ELP2 – Elongator complex protein 2 in Sus scrofa

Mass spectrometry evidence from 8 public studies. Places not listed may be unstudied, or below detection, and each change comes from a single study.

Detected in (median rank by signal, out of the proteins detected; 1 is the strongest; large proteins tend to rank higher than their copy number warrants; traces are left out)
liver; #2200 of 5600 (1 study)
ileum; #2000 of 3300 (1 study)
pancreas; #3100 of 6500 (2 studies)
left atrium; #3000 of 5200 (1 study)
pancreatic ductal organoids; #3900 of 8300 (1 study)
cerebral cortex; #2900 of 4600 (1 study)
pituitary gland; #3400 of 6400 (1 study)
caudate nucleus; #3200 of 5100 (1 study)
right atrium; #3300 of 5200 (1 study)